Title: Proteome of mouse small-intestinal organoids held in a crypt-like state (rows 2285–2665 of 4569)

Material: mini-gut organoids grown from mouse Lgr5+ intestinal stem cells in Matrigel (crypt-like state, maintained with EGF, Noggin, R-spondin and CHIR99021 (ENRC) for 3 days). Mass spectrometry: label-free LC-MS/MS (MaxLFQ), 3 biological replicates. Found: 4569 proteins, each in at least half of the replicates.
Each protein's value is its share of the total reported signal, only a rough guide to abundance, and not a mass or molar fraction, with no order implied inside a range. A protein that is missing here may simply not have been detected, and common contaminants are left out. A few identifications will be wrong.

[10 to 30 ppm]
gene	description
Aatf	Protein AATF
Abcf3	ATP-binding cassette sub-family F member 3
Abhd12	Lysophosphatidylserine lipase ABHD12
Abhd6	Monoacylglycerol lipase ABHD6
Abraxas2	BRISC complex subunit Abraxas 2
Acnat1/Acnat2	Acyl-coenzyme A amino acid N-acyltransferase 1
Acox2	Peroxisomal acyl-coenzyme A oxidase 2
Actr1b	Beta-centractin
Acy1	Aminoacylase-1
Afg3l1	Mitochondrial inner membrane m-AAA protease component AFG3L1
Agk	Acylglycerol kinase, mitochondrial
Alcam	CD166 antigen
Aldh1a7	Aldehyde dehydrogenase, cytosolic 1
Alg2	Alpha-1,3/1,6-mannosyltransferase ALG2
Amdhd2	N-acetylglucosamine-6-phosphate deacetylase
Anks4b	Ankyrin repeat and SAM domain-containing protein 4B
Ap1g2	AP-1 complex subunit gamma-like 2
Ap3m1	AP-3 complex subunit mu-1
Ap4m1	AP-4 complex subunit mu-1
Apobec3	DNA dC->dU-editing enzyme APOBEC-3
Apoo	MICOS complex subunit Mic26
Arfgap2	ADP-ribosylation factor GTPase-activating protein 2
Arhgap18	Rho GTPase-activating protein 18
Arl8a	ADP-ribosylation factor-like protein 8A
Arpin	Arpin
Atp1b3	Sodium/potassium-transporting ATPase subunit beta-3
Atp6ap2	Renin receptor
Atp6v0a1	V-type proton ATPase 116 kDa subunit a 1
Aurkb	Aurora kinase B
Basp1	Brain acid soluble protein 1
Bccip	BRCA2 and CDKN1A-interacting protein
Bcl2l13	Bcl-2-like protein 13
Brd4	Bromodomain-containing protein 4
Brox	BRO1 domain-containing protein BROX
Bspry	B box and SPRY domain-containing protein
Bud31	Protein BUD31 homolog
Calml4	Calmodulin-like protein 4
Camk1d	Calcium/calmodulin-dependent protein kinase type 1D
Carhsp1	Calcium-regulated heat stable protein 1
Carm1	Histone-arginine methyltransferase CARM1
Casp6	Caspase-6
Ccdc12	Coiled-coil domain-containing protein 12
Ccdc22	Coiled-coil domain-containing protein 22
Cdc23	Cell division cycle protein 23 homolog
Cdc42bpb	Serine/threonine-protein kinase MRCK beta
Cdk11b	Cyclin-dependent kinase 11B
Cdk5rap3	CDK5 regulatory subunit-associated protein 3
Cdk9	Cyclin-dependent kinase 9
Ceacam1	Cell adhesion molecule CEACAM1
Cept1	Choline/ethanolaminephosphotransferase 1
Cert1	Ceramide transfer protein
Ces1f	Carboxylesterase 1F
Chd1	Chromodomain-helicase-DNA-binding protein 1
Chlsn	Cholesin
Chmp1b2	Charged multivesicular body protein 1B2
Ciapin1	Anamorsin
Clip2	CAP-Gly domain-containing linker protein 2
Clybl	Citramalyl-CoA lyase, mitochondrial
Cnp	2',3'-cyclic-nucleotide 3'-phosphodiesterase
Cnpy3	Protein canopy homolog 3
Coq6	Ubiquinone biosynthesis monooxygenase COQ6, mitochondrial
Cox15	Heme A synthase COX15
Creb1	Cyclic AMP-responsive element-binding protein 1
Crkl	Crk-like protein
Csnk1d/Csnk1e	Casein kinase I isoform delta
Cul5	Cullin-5
Cwf19l1	CWF19-like protein 1
Dag1	Dystroglycan 1
Dcaf13	DDB1- and CUL4-associated factor 13
Dcaf7	DDB1- and CUL4-associated factor 7
Dcaf8	DDB1- and CUL4-associated factor 8
Dctn4	Dynactin subunit 4
Ddx24	ATP-dependent RNA helicase DDX24
Ddx51	ATP-dependent RNA helicase DDX51
Ddx52	Probable ATP-dependent RNA helicase DDX52
Ddx54	ATP-dependent RNA helicase DDX54
Defa24	Alpha-defensin 24
Derl1	Derlin-1
Dgat1	Diacylglycerol O-acyltransferase 1
Dhx30	ATP-dependent RNA helicase DHX30
Dido1	Death-inducer obliterator 1
Dis3l2	DIS3-like exonuclease 2
Dnajb1	DnaJ homolog subfamily B member 1
Dnajb12	DnaJ homolog subfamily B member 12
Dock1	Dedicator of cytokinesis protein 1
Dus3l	tRNA-dihydrouridine(47) synthase [NAD(P)(+)]-like
Echdc1	Ethylmalonyl-CoA decarboxylase
Eci2	Enoyl-CoA delta isomerase 2
Ecsit	Evolutionarily conserved signaling intermediate in Toll pathway, mitochondrial
Eed	Polycomb protein EED
Elovl1	Very long chain fatty acid elongase 1
Elp3	Elongator complex protein 3
Ergic3	Endoplasmic reticulum-Golgi intermediate compartment protein 3
Esrp1	Epithelial splicing regulatory protein 1
Exosc2	Exosome complex component RRP4
Exosc7	Exosome complex exonuclease RRP42
Exosc8	Exosome complex component RRP43
Exosc9	Exosome complex component RRP45
Fam107b	Protein FAM107B
Fam234a	Protein FAM234A
Fbxo22	F-box only protein 22
Fdxr	NADPH:adrenodoxin oxidoreductase, mitochondrial
Fech	Ferrochelatase, mitochondrial
Fkbp11	Peptidyl-prolyl cis-trans isomerase FKBP11
Fmo5	Flavin-containing monooxygenase 5
Fuca1	Tissue alpha-L-fucosidase
Fut8	Alpha-(1,6)-fucosyltransferase
Gaa	Lysosomal alpha-glucosidase
Galnt4	Polypeptide N-acetylgalactosaminyltransferase 4
Gclc	Glutamate--cysteine ligase catalytic subunit
Ghitm	Growth hormone-inducible transmembrane protein
Gmfb	Glia maturation factor beta
Gnl2	Nucleolar GTP-binding protein 2
Gnpnat1	Glucosamine 6-phosphate N-acetyltransferase
Golim4	Golgi integral membrane protein 4
Gphn	Gephyrin
Gpx1	Glutathione peroxidase 1
Gpx4	Phospholipid hydroperoxide glutathione peroxidase GPX4
Grb2	Growth factor receptor-bound protein 2
Grb7	Growth factor receptor-bound protein 7
Grsf1	G-rich sequence factor 1
Grwd1	Glutamate-rich WD repeat-containing protein 1
H2-D1/H2-L	H-2 class I histocompatibility antigen, D-B alpha chain
H6pd	GDH/6PGL endoplasmic bifunctional protein
Hbs1l	HBS1-like protein
Hdgfl2	Hepatoma-derived growth factor-related protein 2
Helz2	3'-5' exoribonuclease HELZ2
Hexim1	Protein HEXIM1
Higd2a	HIG1 domain family member 2A
Hmga2	High mobility group protein HMGI-C
Hsdl2	Hydroxysteroid dehydrogenase-like protein 2
Hspbp1	Hsp70-binding protein 1
Htatsf1	17S U2 SnRNP complex component HTATSF1
Hydin	Hydrocephalus-inducing protein
Igbp1	Immunoglobulin-binding protein 1
Ilkap	Integrin-linked kinase-associated serine/threonine phosphatase 2C
Imp3	U3 small nucleolar ribonucleoprotein protein IMP3
IntS13	Integrator complex subunit 13
Irf2bp1	Interferon regulatory factor 2-binding protein 1
Irf3	Interferon regulatory factor 3
Irgm1	Immunity-related GTPase family M protein 1
Isoc1	Isochorismatase domain-containing protein 1
Itgb6	Integrin beta-6
Jagn1	Protein jagunal homolog 1
Kdsr	3-ketodihydrosphingosine reductase
Kif11	Kinesin-like protein KIF11
Kif1c	Kinesin-like protein KIF1C
Kif23	Kinesin-like protein KIF23
L2hgdh	L-2-hydroxyglutarate dehydrogenase, mitochondrial
Larp7	La-related protein 7
Lias	Lipoyl synthase, mitochondrial
Limk2	LIM domain kinase 2
Lnpk	Endoplasmic reticulum junction formation protein lunapark
Lsm14a	Protein LSM14 homolog A
Lsm3	U6 snRNA-associated Sm-like protein LSm3
Luc7l	Putative RNA-binding protein Luc7-like 1
Luzp1	Leucine zipper protein 1
Lxn	Latexin
Mad1l1	Mitotic spindle assembly checkpoint protein MAD1
Map1s	Microtubule-associated protein 1S
Map2k4	Dual specificity mitogen-activated protein kinase kinase 4
Mars2	Methionine--tRNA ligase, mitochondrial
Mcat	Malonyl-CoA-acyl carrier protein transacylase, mitochondrial
Mdc1	Mediator of DNA damage checkpoint protein 1
Mgat4a	Alpha-1,3-mannosyl-glycoprotein 4-beta-N-acetylglucosaminyltransferase A
Mical1	[F-actin]-monooxygenase MICAL1
Micos10	MICOS complex subunit Mic10
Mmgt1	ER membrane protein complex subunit 5
Mob4	MOB-like protein phocein
Mocs1	Molybdenum cofactor biosynthesis protein 1
Mocs3	Adenylyltransferase and sulfurtransferase MOCS3
Mov10	Putative helicase MOV-10
Mre11	Double-strand break repair protein MRE11
Mrpl18	Large ribosomal subunit protein uL18m
Mrpl32	Large ribosomal subunit protein bL32m
Mrpl48	Large ribosomal subunit protein mL48
Mrpl55	Large ribosomal subunit protein mL55
Mrps10	Small ribosomal subunit protein uS10m
Mrps18a	Large ribosomal subunit protein mL66
Mrrf	Ribosome-recycling factor, mitochondrial
Mrtfb	Myocardin-related transcription factor B
Msto1	Protein misato homolog 1
Mta1	Metastasis-associated protein MTA1
Mtnd4	NADH-ubiquinone oxidoreductase chain 4
Mtnd5	NADH-ubiquinone oxidoreductase chain 5
Mvk	Mevalonate kinase
Mycbp	c-Myc-binding protein
Napg	Gamma-soluble NSF attachment protein
Nbeal2	Neurobeachin-like protein 2
Ncbp2	Nuclear cap-binding protein subunit 2
Ndufa11	NADH dehydrogenase [ubiquinone] 1 alpha subcomplex subunit 11
Ndufaf7	Protein arginine methyltransferase NDUFAF7, mitochondrial
Ndufb1	NADH dehydrogenase [ubiquinone] 1 beta subcomplex subunit 1
Nelfb	Negative elongation factor B
Nemf	Ribosome quality control complex subunit NEMF
Nipsnap2	Protein NipSnap homolog 2
Nit1	Deaminated glutathione amidase
Nit2	Omega-amidase NIT2
Nlrp6	NACHT, LRR and PYD domains-containing protein 6
Nme3	Nucleoside diphosphate kinase 3
Nmes1	Normal mucosa of esophagus-specific gene 1 protein
Noa1	Nitric oxide-associated protein 1
Nob1	RNA-binding protein NOB1
Noc4l	Nucleolar complex protein 4 homolog
Nol11	Nucleolar protein 11
Nol9	Polynucleotide 5'-hydroxyl-kinase NOL9
Nop16	Nucleolar protein 16
Nploc4	Nuclear protein localization protein 4 homolog
Nub1	NEDD8 ultimate buster 1
Nudcd1	NudC domain-containing protein 1
Nudt19	Acyl-coenzyme A diphosphatase NUDT19
Nufip2	FMR1-interacting protein NUFIP2
Nup43	Nucleoporin Nup43
Nup54	Nuclear pore complex protein Nup54
Nup58	Nucleoporin p58/p45
Os9	Protein OS-9
Oxa1l	Mitochondrial inner membrane protein OXA1L
P10404	MLV-related proviral Env polyprotein
P4ha1	Prolyl 4-hydroxylase subunit alpha-1
Paf1	RNA polymerase II-associated factor 1 homolog
Pafah2	Platelet-activating factor acetylhydrolase 2, cytoplasmic
Pak1	Serine/threonine-protein kinase PAK 1
Pak4	Serine/threonine-protein kinase PAK 4
Papola	Poly(A) polymerase alpha
Parn	Poly(A)-specific ribonuclease PARN
Parva	Alpha-parvin
Pbk	Lymphokine-activated killer T-cell-originated protein kinase
Pcbd2	Pterin-4-alpha-carbinolamine dehydratase 2
Pcid2	PCI domain-containing protein 2
Pcm1	Pericentriolar material 1 protein
Pcmt1	Protein-L-isoaspartate(D-aspartate) O-methyltransferase
Pdcl3	Phosducin-like protein 3
Pde12	2',5'-phosphodiesterase 12
Pecr	Peroxisomal trans-2-enoyl-CoA reductase
Pef1	Peflin
Pex11b	Peroxisomal membrane protein 11B
Pex19	Peroxisomal biogenesis factor 19
Pfdn5	Prefoldin subunit 5
Pih1d1	PIH1 domain-containing protein 1
Pin1	Peptidyl-prolyl cis-trans isomerase NIMA-interacting 1
Pin4	Peptidyl-prolyl cis-trans isomerase NIMA-interacting 4
Pisd	Phosphatidylserine decarboxylase proenzyme, mitochondrial
Pld1	Phospholipase D1
Plekha6	Pleckstrin homology domain-containing family A member 6
Plekhg3	Pleckstrin homology domain-containing family G member 3
Plod3	Multifunctional procollagen lysine hydroxylase and glycosyltransferase LH3
Pml	Protein PML
Pofut1	GDP-fucose protein O-fucosyltransferase 1
Pogz	Pogo transposable element with ZNF domain
Pold2	DNA polymerase delta subunit 2
Polr1a	DNA-directed RNA polymerase I subunit RPA1
Polr1c	DNA-directed RNA polymerases I and III subunit RPAC1
Ppcs	Phosphopantothenate--cysteine ligase
Ppih	Peptidyl-prolyl cis-trans isomerase H
Ppm1a	Protein phosphatase 1A
Ppm1b	Protein phosphatase 1B
Ppme1	Protein phosphatase methylesterase 1
Ppp1r2	Protein phosphatase inhibitor 2
Ppp2r5c	Serine/threonine-protein phosphatase 2A 56 kDa regulatory subunit gamma isoform
Ppp3ca	Protein phosphatase 3 catalytic subunit alpha
Ppp4c	Serine/threonine-protein phosphatase 4 catalytic subunit
Ppp4r2	Serine/threonine-protein phosphatase 4 regulatory subunit 2
Ppp6r1	Serine/threonine-protein phosphatase 6 regulatory subunit 1
Prdm11	PR domain-containing protein 11
Prim1	DNA primase small subunit
Prim2	DNA primase large subunit
Prkar1a	cAMP-dependent protein kinase type I-alpha regulatory subunit
Prkca	Protein kinase C alpha type
Prkci	Protein kinase C iota type
Prkra	Interferon-inducible double-stranded RNA-dependent protein kinase activator A
Prp4k	Serine/threonine-protein kinase PRP4 homolog
Prpsap2	Phosphoribosyl pyrophosphate synthase-associated protein 2
Prrc1	Protein PRRC1
Prxl2b	Prostamide/prostaglandin F synthase
Psme3ip1	PSME3-interacting protein
Psme4	Proteasome activator complex subunit 4
Pwp1	Periodic tryptophan protein 1 homolog
Rab11fip1	Rab11 family-interacting protein 1
Rab3d	Ras-related protein Rab-3D
Rab5a	Ras-related protein Rab-5A
Rbbp5	Retinoblastoma-binding protein 5
Rbm12	RNA-binding protein 12
Rbm26	RNA-binding protein 26
Rbp2	Retinol-binding protein 2
Rbx1	E3 ubiquitin-protein ligase RBX1
Rcn2	Reticulocalbin-2
Rhot1	Mitochondrial Rho GTPase 1
Rhot2	Mitochondrial Rho GTPase 2
Rif1	Telomere-associated protein RIF1
Riox2	Ribosomal oxygenase 2
Rmdn3	Regulator of microtubule dynamics protein 3
Rnf2	E3 ubiquitin-protein ligase RING2
Rpa2	Replication protein A 32 kDa subunit
Rpa3	Replication protein A 14 kDa subunit
Rpap1	RNA polymerase II-associated protein 1
Rpp30	Ribonuclease P protein subunit p30
Rras2	Ras-related protein R-Ras2
Safb2	Scaffold attachment factor B2
Sar1a	Small COPII coat GTPase SAR1A
Sarg	Specifically androgen-regulated gene protein
Sars2	Serine--tRNA ligase, mitochondrial
Sc5d	Lathosterol oxidase
Scamp1	Secretory carrier-associated membrane protein 1
Sco2	Protein SCO2 homolog, mitochondrial
Sdf4	45 kDa calcium-binding protein
Sdr39u1	Epimerase family protein SDR39U1
Selenoi	Ethanolaminephosphotransferase 1
Sepsecs	O-phosphoseryl-tRNA(Sec) selenium transferase
Serf2	Small EDRK-rich factor 2
Sf3b5	Splicing factor 3B subunit 5
Sgo1	Shugoshin 1
Sh2d4a	SH2 domain-containing protein 4A
Sh3bgrl3	SH3 domain-binding glutamic acid-rich-like protein 3
Sigmar1	Sigma non-opioid intracellular receptor 1
Skt	Sickle tail protein
Slc12a7	Solute carrier family 12 member 7
Slc7a1	High affinity cationic amino acid transporter 1
Smad2	Mothers against decapentaplegic homolog 2
Smap1	Stromal membrane-associated protein 1
Smdt1	Essential MCU regulator, mitochondrial
Smndc1	Survival of motor neuron-related-splicing factor 30
Smpd3	Sphingomyelin phosphodiesterase 3
Snx12	Sorting nexin-12
Srsf4	Serine/arginine-rich splicing factor 4
Stim1	Stromal interaction molecule 1
Stk38	Serine/threonine-protein kinase 38
Strbp	Spermatid perinuclear RNA-binding protein
Stx4	Syntaxin-4
Stx5	Syntaxin-5
Sult1b1	Sulfotransferase 1B1
Sult1d1	Sulfotransferase 1 family member D1
Sun1	SUN domain-containing protein 1
Surf1	Surfeit locus protein 1
Suz12	Polycomb protein Suz12
Syne2	Nesprin-2
Syngr2	Synaptogyrin-2
Tacc3	Transforming acidic coiled-coil-containing protein 3
Tapbp	Tapasin
Tbc1d15	TBC1 domain family member 15
Tbcb	Tubulin-folding cofactor B
Tbl1x	F-box-like/WD repeat-containing protein TBL1X
Thbs1	Thrombospondin-1
Thoc5	THO complex subunit 5 homolog
Thoc6	THO complex subunit 6 homolog
Timm17a	Mitochondrial import inner membrane translocase subunit Tim17-A
Timm8b	Mitochondrial import inner membrane translocase subunit Tim8 B
Tmem109	Voltage-gated monoatomic cation channel TMEM109
Tmem205	Transmembrane protein 205
Tmtc3	Protein O-mannosyl-transferase TMTC3
Tmx3	Protein disulfide-isomerase TMX3
Tnfaip8	Tumor necrosis factor alpha-induced protein 8
Tomm7	Mitochondrial import receptor subunit TOM7 homolog
Tra2a	Transformer-2 protein homolog alpha
Trabd	TraB domain-containing protein
Tram1	Translocating chain-associated membrane protein 1
Trmt6	tRNA (adenine(58)-N(1))-methyltransferase non-catalytic subunit TRM6
Tut7	Terminal uridylyltransferase 7
Txlna	Alpha-taxilin
Uap1	UDP-N-acetylhexosamine pyrophosphorylase
Ube2c	Ubiquitin-conjugating enzyme E2 C
Ube2z	Ubiquitin-conjugating enzyme E2 Z
Ubqln2	Ubiquilin-2
Ufsp2	Ufm1-specific protease 2
Ugt1a1	UDP-glucuronosyltransferase 1A1
Usp4	Ubiquitin carboxyl-terminal hydrolase 4
Utp11	Probable U3 small nucleolar RNA-associated protein 11
Utp6	U3 small nucleolar RNA-associated protein 6 homolog
Vac14	Protein VAC14 homolog
Vmp1	Vacuole membrane protein 1
Vps25	Vacuolar protein-sorting-associated protein 25
Vps26b	Vacuolar protein sorting-associated protein 26B
Vrk3	Serine/threonine-protein kinase VRK3
Vta1	Vacuolar protein sorting-associated protein VTA1 homolog
Wasl	Actin nucleation-promoting factor WASL
Xylb	Xylulose kinase
Yes1	Tyrosine-protein kinase Yes
Zc3h14	Zinc finger CCCH domain-containing protein 14
Zcchc8	Zinc finger CCHC domain-containing protein 8
Zfr	Zinc finger RNA-binding protein
Zg16	Zymogen granule membrane protein 16
Znf326	DBIRD complex subunit ZNF326